**LOC100787986 (Peptidase_M24 domain-containing protein) in Glycine max [A0A0R4J3P8]**

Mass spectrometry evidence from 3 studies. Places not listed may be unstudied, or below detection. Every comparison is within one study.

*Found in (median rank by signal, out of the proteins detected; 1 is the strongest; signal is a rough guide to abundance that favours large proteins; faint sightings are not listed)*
* tofu [no. 390 of 1300 (1 study)]
* root [no. 910 of 5500 (1 study)]
* seed [no. 1100 of 3500 (1 study)]

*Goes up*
* flooding (2 days) vs non-flooded, in wild type — roots including hypocotyl of 4-day-old soybean seedlings, cultivar Enrei — 1.6x (n=3)